## Gallus gallus TMED8, GOLD domain-containing protein

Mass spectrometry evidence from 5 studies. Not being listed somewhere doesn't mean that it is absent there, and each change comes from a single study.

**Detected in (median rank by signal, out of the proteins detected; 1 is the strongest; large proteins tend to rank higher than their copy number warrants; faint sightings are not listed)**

- DT40 cells — rank 3100 of 5100 (2 studies, 2500 to 3700)
- brain — rank 4100 of 6300 (1 study)

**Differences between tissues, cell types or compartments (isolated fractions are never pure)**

- migrasomes (collagen) vs cell body [Gallus gallus embryo cells]: 1.3-fold higher (n=3)

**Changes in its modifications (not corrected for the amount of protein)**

- S55 phosphorylation (F7AKS0): 4 h incubation at 37.8 °C vs diapause [chicken embryos (blastoderm)]: 1.4-fold higher (n=3)